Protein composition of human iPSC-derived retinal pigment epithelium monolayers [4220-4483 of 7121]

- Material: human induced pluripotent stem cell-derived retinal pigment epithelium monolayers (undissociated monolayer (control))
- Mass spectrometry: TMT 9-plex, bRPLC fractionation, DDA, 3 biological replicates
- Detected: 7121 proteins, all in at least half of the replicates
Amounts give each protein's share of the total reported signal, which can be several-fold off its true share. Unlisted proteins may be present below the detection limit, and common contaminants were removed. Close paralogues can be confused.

- GSTCD Glutathione S-transferase C-terminal domain-containing protein	32 ppm
- GPALPP1 GPALPP motifs-containing protein 1	32 ppm
- ROBO1 Roundabout homolog 1	32 ppm
- PEAK1 Inactive tyrosine-protein kinase PEAK1	32 ppm
- VPS37A Vacuolar protein sorting-associated protein 37A	32 ppm
- GEMIN4 Gem-associated protein 4	32 ppm
- ERGIC2 Endoplasmic reticulum-Golgi intermediate compartment protein 2	32 ppm
- CCDC25 Coiled-coil domain-containing protein 25	32 ppm
- L3HYPDH Trans-3-hydroxy-L-proline dehydratase	32 ppm
- AVL9 Late secretory pathway protein AVL9 homolog	32 ppm
- DCAF8 DDB1- and CUL4-associated factor 8	32 ppm
- ABAT 4-aminobutyrate aminotransferase, mitochondrial	32 ppm
- MSTO1 Protein misato homolog 1	32 ppm
- FOCAD Focadhesin	32 ppm
- MEPCE 7SK snRNA methylphosphate capping enzyme	32 ppm
- COX7A2L Cytochrome c oxidase subunit 7A2-like, mitochondrial	32 ppm
- OS9 Protein OS-9	32 ppm
- VARS2 Valine--tRNA ligase, mitochondrial	32 ppm
- SP1 Transcription factor Sp1	32 ppm
- PFKFB3 6-phosphofructo-2-kinase/fructose-2,6-bisphosphatase 3	32 ppm
- PANK2 Pantothenate kinase 2, mitochondrial	31 ppm
- SORBS3 Vinexin	31 ppm
- SELENOO Protein adenylyltransferase SelO, mitochondrial	31 ppm
- GFRA1 GDNF family receptor alpha-1	31 ppm
- CRYBG3 Very large A-kinase anchor protein	31 ppm
- CHKB Choline/ethanolamine kinase	31 ppm
- ERMN Ermin	31 ppm
- CSPG5 Chondroitin sulfate proteoglycan 5	31 ppm
- ALS2 Alsin	31 ppm
- LCP1 Plastin-2	31 ppm
- SBNO1 Protein strawberry notch homolog 1	31 ppm
- MVB12A Multivesicular body subunit 12A	31 ppm
- AZI2 5-azacytidine-induced protein 2	31 ppm
- SYNPO2 Synaptopodin-2	31 ppm
- JAGN1 Protein jagunal homolog 1	31 ppm
- NUP43 Nucleoporin Nup43	31 ppm
- DGKA Diacylglycerol kinase alpha	31 ppm
- IKBKB Inhibitor of nuclear factor kappa-B kinase subunit beta	31 ppm
- DRAP1 Dr1-associated corepressor	31 ppm
- ROGDI Protein rogdi homolog	31 ppm
- SNX29 Sorting nexin-29	31 ppm
- ZNF622 Cytoplasmic 60S subunit biogenesis factor ZNF622	31 ppm
- PUS7 Pseudouridylate synthase 7 homolog	31 ppm
- LSM1 U6 snRNA-associated Sm-like protein LSm1	31 ppm
- PDF Peptide deformylase, mitochondrial	31 ppm
- PEA15 Astrocytic phosphoprotein PEA-15	31 ppm
- ARHGEF10L Rho guanine nucleotide exchange factor 10-like protein	31 ppm
- NHSL2 NHS-like protein 2	31 ppm
- RASGRF2 Ras-specific guanine nucleotide-releasing factor 2	31 ppm
- SP3 Transcription factor Sp3	31 ppm
- STK11IP Serine/threonine-protein kinase 11-interacting protein	31 ppm
- CGN Cingulin	31 ppm
- ITFG2 KICSTOR complex protein ITFG2	31 ppm
- DNAH3 Dynein axonemal heavy chain 3	31 ppm
- PLXNB3 Plexin-B3	31 ppm
- IFIT5 Interferon-induced protein with tetratricopeptide repeats 5	31 ppm
- LHX2 LIM/homeobox protein Lhx2	31 ppm
- GALNT10 Polypeptide N-acetylgalactosaminyltransferase 10	31 ppm
- GATD1 Glutamine amidotransferase-like class 1 domain-containing protein 1	31 ppm
- BPGM Bisphosphoglycerate mutase	31 ppm
- CEP250 Centrosome-associated protein CEP250	31 ppm
- TNFRSF12A Tumor necrosis factor receptor superfamily member 12A	31 ppm
- STON1 Stonin-1	31 ppm
- RPS29 Small ribosomal subunit protein uS14	30 ppm
- MTMR2 Phosphatidylinositol-3,5-bisphosphate 3-phosphatase MTMR2	30 ppm
- DMD Dystrophin	30 ppm
- UBR2 E3 ubiquitin-protein ligase UBR2	30 ppm
- NOP9 Nucleolar protein 9	30 ppm
- LSM5 U6 snRNA-associated Sm-like protein LSm5	30 ppm
- RARS2 Probable arginine--tRNA ligase, mitochondrial	30 ppm
- TMEM63B Mechanosensitive cation channel TMEM63B	30 ppm
- CBX8 Chromobox protein homolog 8	30 ppm
- TUT4 Terminal uridylyltransferase 4	30 ppm
- GPATCH11 G patch domain-containing protein 11	30 ppm
- COX20 Cytochrome c oxidase assembly protein COX20, mitochondrial	30 ppm
- ACSS3 Acyl-CoA synthetase short-chain family member 3, mitochondrial	30 ppm
- PCYOX1L Prenylcysteine oxidase 1-like	30 ppm
- IRF2BP2 Interferon regulatory factor 2-binding protein 2	30 ppm
- ARK2N Protein ARK2N	30 ppm
- CTIF CBP80/20-dependent translation initiation factor	30 ppm
- CCDC85C Coiled-coil domain-containing protein 85C	30 ppm
- RRAD GTP-binding protein RAD	30 ppm
- RHPN2/RHPN2P1 Rhophilin-2	30 ppm
- RAB33A Ras-related protein Rab-33A	30 ppm
- FOXRED1 FAD-dependent oxidoreductase domain-containing protein 1	30 ppm
- RING1 E3 ubiquitin-protein ligase RING1	30 ppm
- POMT1 Protein O-mannosyl-transferase 1	30 ppm
- FBXO6 F-box only protein 6	30 ppm
- COQ7 NADPH-dependent 3-demethoxyubiquinone 3-hydroxylase, mitochondrial	30 ppm
- PLEKHO2 Pleckstrin homology domain-containing family O member 2	30 ppm
- SIDT2 SID1 transmembrane family member 2	30 ppm
- ATPAF1 ATP synthase mitochondrial F1 complex assembly factor 1	30 ppm
- RMND1 Required for meiotic nuclear division protein 1 homolog	30 ppm
- PPP1CC Serine/threonine-protein phosphatase PP1-gamma catalytic subunit	30 ppm
- STX6 Syntaxin-6	30 ppm
- CARM1 Histone-arginine methyltransferase CARM1	30 ppm
- DNAJC17 DnaJ homolog subfamily C member 17	30 ppm
- RRAGD Ras-related GTP-binding protein D	30 ppm
- MAPKAP1 Target of rapamycin complex 2 subunit MAPKAP1	30 ppm
- SELENOM Selenoprotein M	30 ppm
- EMG1 Ribosomal RNA small subunit methyltransferase NEP1	30 ppm
- TMEM120A Transmembrane protein 120A	30 ppm
- RBMXL1 RNA binding motif protein, X-linked-like-1	30 ppm
- BTAF1 TATA-binding protein-associated factor 172	30 ppm
- AIDA Axin interactor, dorsalization-associated protein	30 ppm
- MYL9 Myosin regulatory light polypeptide 9	30 ppm
- SOX6 Transcription factor SOX-6	30 ppm
- PISD Phosphatidylserine decarboxylase proenzyme, mitochondrial	30 ppm
- HERC2 E3 ubiquitin-protein ligase HERC2	30 ppm
- TXN2 Thioredoxin, mitochondrial	30 ppm
- ZNF598 E3 ubiquitin-protein ligase ZNF598	30 ppm
- FADS3 Fatty acid desaturase 3	29 ppm
- COMMD1 COMM domain-containing protein 1	29 ppm
- CENPF Centromere protein F	29 ppm
- ABCD4 Lysosomal cobalamin transporter ABCD4	29 ppm
- CASKIN2 Caskin-2	29 ppm
- RTF2 Replication termination factor 2	29 ppm
- BIN3 Bridging integrator 3	29 ppm
- RBM33 RNA-binding protein 33	29 ppm
- BABAM2 BRISC and BRCA1-A complex member 2	29 ppm
- FAM98A Protein FAM98A	29 ppm
- OSTF1 Osteoclast-stimulating factor 1	29 ppm
- MAP4K5 Mitogen-activated protein kinase kinase kinase kinase 5	29 ppm
- ASAP2 Arf-GAP with SH3 domain, ANK repeat and PH domain-containing protein 2	29 ppm
- NBN Nibrin	29 ppm
- PPWD1 Peptidylprolyl isomerase domain and WD repeat-containing protein 1	29 ppm
- PTS 6-pyruvoyl tetrahydrobiopterin synthase	29 ppm
- CHLSN Protein cholesin	29 ppm
- EDIL3 EGF-like repeat and discoidin I-like domain-containing protein 3	29 ppm
- NID1 Nidogen-1	29 ppm
- ZMAT2 Zinc finger matrin-type protein 2	29 ppm
- AP5B1 AP-5 complex subunit beta-1	29 ppm
- MRPL33 Large ribosomal subunit protein bL33m	29 ppm
- KIFAP3 Kinesin-associated protein 3	29 ppm
- UBXN7 UBX domain-containing protein 7	29 ppm
- DHRS4/DHRS4L2 Dehydrogenase/reductase SDR family member 4	29 ppm
- PAFAH1B2 Platelet-activating factor acetylhydrolase IB subunit alpha2	29 ppm
- TNRC18 Trinucleotide repeat-containing gene 18 protein	29 ppm
- ZYG11B Protein zyg-11 homolog B	29 ppm
- NR2C2 Nuclear receptor subfamily 2 group C member 2	29 ppm
- WDR55 WD repeat-containing protein 55	29 ppm
- SH3BP5L SH3 domain-binding protein 5-like	29 ppm
- AXIN1 Axin-1	29 ppm
- SLC27A4 Long-chain fatty acid transport protein 4	29 ppm
- BMS1 Ribosome biogenesis protein BMS1 homolog	29 ppm
- PPP3CB Serine/threonine-protein phosphatase 2B catalytic subunit beta isoform	29 ppm
- DYNC2LI1 Cytoplasmic dynein 2 light intermediate chain 1	29 ppm
- INTS12 Integrator complex subunit 12	29 ppm
- TELO2 Telomere length regulation protein TEL2 homolog	29 ppm
- SLC6A13 Sodium- and chloride-dependent GABA transporter 2	29 ppm
- NDUFB3 NADH dehydrogenase [ubiquinone] 1 beta subcomplex subunit 3	29 ppm
- EHBP1L1 EH domain-binding protein 1-like protein 1	29 ppm
- TRAPPC10 Trafficking protein particle complex subunit 10	29 ppm
- COX14 Cytochrome c oxidase assembly protein COX14	29 ppm
- MYL6B Myosin light chain 6B	29 ppm
- MKRN2 E3 ubiquitin-protein ligase makorin-2	29 ppm
- WAPL Wings apart-like protein homolog	29 ppm
- RPIA Ribose-5-phosphate isomerase	29 ppm
- PSMG2 Proteasome assembly chaperone 2	29 ppm
- RBM6 RNA-binding protein 6	29 ppm
- POLR1E DNA-directed RNA polymerase I subunit RPA49	29 ppm
- BMP1 Bone morphogenetic protein 1	29 ppm
- MTMR6 Phosphatidylinositol-3,5-bisphosphate 3-phosphatase MTMR6	29 ppm
- RAI1 Retinoic acid-induced protein 1	29 ppm
- FBXL2 F-box/LRR-repeat protein 2	29 ppm
- MRM3 rRNA methyltransferase 3, mitochondrial	29 ppm
- ATG4C Cysteine protease ATG4C	29 ppm
- SPOCK3 Testican-3	29 ppm
- SRFBP1 Serum response factor-binding protein 1	29 ppm
- PIPSL Putative PIP5K1A and PSMD4-like protein	29 ppm
- HSD17B8 (3R)-3-hydroxyacyl-CoA dehydrogenase	29 ppm
- RAB3IP Rab-3A-interacting protein	29 ppm
- BLTP2 Bridge-like lipid transfer protein family member 2	29 ppm
- RHOF Rho-related GTP-binding protein RhoF	29 ppm
- DYNLT3 Dynein light chain Tctex-type 3	29 ppm
- IMPA2 Inositol monophosphatase 2	28 ppm
- SYT17 Synaptotagmin-17	28 ppm
- MTHFS 5-formyltetrahydrofolate cyclo-ligase	28 ppm
- PLEKHA3 Pleckstrin homology domain-containing family A member 3	28 ppm
- SYPL1 Synaptophysin-like protein 1	28 ppm
- CDIPT CDP-diacylglycerol--inositol 3-phosphatidyltransferase	28 ppm
- USP33 Ubiquitin carboxyl-terminal hydrolase 33	28 ppm
- GFRA2 GDNF family receptor alpha-2	28 ppm
- HEATR3 HEAT repeat-containing protein 3	28 ppm
- NUCB1 Nucleobindin-1	28 ppm
- LENG8 Leukocyte receptor cluster member 8	28 ppm
- RAB33B Ras-related protein Rab-33B	28 ppm
- TAF1 Transcription initiation factor TFIID subunit 1	28 ppm
- DDR2 Discoidin domain-containing receptor 2	28 ppm
- DAD1 Dolichyl-diphosphooligosaccharide--protein glycosyltransferase subunit DAD1	28 ppm
- PRKCQ Protein kinase C theta type	28 ppm
- USP13 Ubiquitin carboxyl-terminal hydrolase 13	28 ppm
- EXOSC1 Exosome complex component CSL4	28 ppm
- UFC1 Ubiquitin-fold modifier-conjugating enzyme 1	28 ppm
- MTM1 Myotubularin	28 ppm
- PRPF38B Pre-mRNA-splicing factor 38B	28 ppm
- MAP1LC3B/MAP1LC3B2/MAP1LC3A Microtubule-associated protein 1 light chain 3 beta	28 ppm
- FAR1 Fatty acyl-CoA reductase 1	28 ppm
- TSPAN14 Tetraspanin-14	28 ppm
- LPIN1 Phosphatidate phosphatase LPIN1	28 ppm
- MIEN1 Migration and invasion enhancer 1	28 ppm
- MCRIP1 Mapk-regulated corepressor-interacting protein 1	28 ppm
- NSUN4 5-cytosine rRNA methyltransferase NSUN4	28 ppm
- IFT56 Intraflagellar transport protein 56	28 ppm
- ARPC5L Actin-related protein 2/3 complex subunit 5-like protein	28 ppm
- LOX Protein-lysine 6-oxidase	28 ppm
- SPCS1 Signal peptidase complex subunit 1	28 ppm
- MRPS11 Small ribosomal subunit protein uS11m	28 ppm
- EXT2 Exostosin-2	28 ppm
- SMAD5/SMAD1 Mothers against decapentaplegic homolog 5	28 ppm
- TERF2IP Telomeric repeat-binding factor 2-interacting protein 1	28 ppm
- RNF121/RNF175 E3 ubiquitin ligase RNF121	28 ppm
- CDC42EP1 Cdc42 effector protein 1	28 ppm
- NAV3 Neuron navigator 3	28 ppm
- LAMTOR4 Ragulator complex protein LAMTOR4	28 ppm
- KCTD12 BTB/POZ domain-containing protein KCTD12	28 ppm
- OXNAD1 Oxidoreductase NAD-binding domain-containing protein 1	28 ppm
- FCGRT IgG receptor FcRn large subunit p51	28 ppm
- TAPT1 Transmembrane anterior posterior transformation protein 1 homolog	28 ppm
- MRPL53 Large ribosomal subunit protein mL53	28 ppm
- PDRG1 p53 and DNA damage-regulated protein 1	28 ppm
- ZFC3H1 Zinc finger C3H1 domain-containing protein	28 ppm
- PLEKHM2 Pleckstrin homology domain-containing family M member 2	28 ppm
- RGPD8/RGPD5 RANBP2-like and GRIP domain-containing protein 8	28 ppm
- TERF2 Telomeric repeat-binding factor 2	28 ppm
- WIZ Protein Wiz	28 ppm
- GPCPD1 Glycerophosphocholine phosphodiesterase GPCPD1	28 ppm
- RAB4B Ras-related protein Rab-4B	28 ppm
- TRIM21 E3 ubiquitin-protein ligase TRIM21	28 ppm
- VPS54 Vacuolar protein sorting-associated protein 54	28 ppm
- GPC6 Glypican-6	28 ppm
- MTG2 Mitochondrial ribosome-associated GTPase 2	27 ppm
- WDR18 WD repeat-containing protein 18	27 ppm
- PPP1R9A Neurabin-1	27 ppm
- MRPS2 Small ribosomal subunit protein uS2m	27 ppm
- VTI1A Vesicle transport through interaction with t-SNAREs homolog 1A	27 ppm
- RMDN2 Regulator of microtubule dynamics protein 2	27 ppm
- TBC1D24 TBC1 domain family member 24	27 ppm
- PSMF1 Proteasome inhibitor PI31 subunit	27 ppm
- USP16 Ubiquitin carboxyl-terminal hydrolase 16	27 ppm
- NAA30 N-alpha-acetyltransferase 30	27 ppm
- MT-ATP8 ATP synthase F(0) complex subunit 8	27 ppm
- TACO1 Translational activator of cytochrome c oxidase 1	27 ppm
- ESF1 ESF1 homolog	27 ppm
- MED1 Mediator of RNA polymerase II transcription subunit 1	27 ppm
- BET1 BET1 homolog	27 ppm
- DHRS1 Dehydrogenase/reductase SDR family member 1	27 ppm
- BRIX1 Ribosome biogenesis protein BRX1 homolog	27 ppm
- DIMT1 Dimethyladenosine transferase	27 ppm
- SHANK2 SH3 and multiple ankyrin repeat domains protein 2	27 ppm
- MTSS1 Protein MTSS 1	27 ppm
- SRGAP2/SRGAP2B/SRGAP2C SLIT-ROBO Rho GTPase-activating protein 2	27 ppm
- SDC4 Syndecan-4	27 ppm
- PPP1R2 Protein phosphatase inhibitor 2	27 ppm
- SH3BP4 SH3 domain-binding protein 4	27 ppm
- UBE2F NEDD8-conjugating enzyme UBE2F	27 ppm
- NGDN Neuroguidin	27 ppm
- DHODH Dihydroorotate dehydrogenase (quinone), mitochondrial	27 ppm
- MAP7D3 MAP7 domain-containing protein 3	27 ppm
- CDK6 Cyclin-dependent kinase 6	27 ppm
- KCT2 Keratinocyte-associated transmembrane protein 2	27 ppm
- LRCH4 Leucine-rich repeat and calponin homology domain-containing protein 4	27 ppm
- TFB2M Dimethyladenosine transferase 2, mitochondrial	27 ppm
- BCAT2 Branched-chain-amino-acid aminotransferase, mitochondrial	27 ppm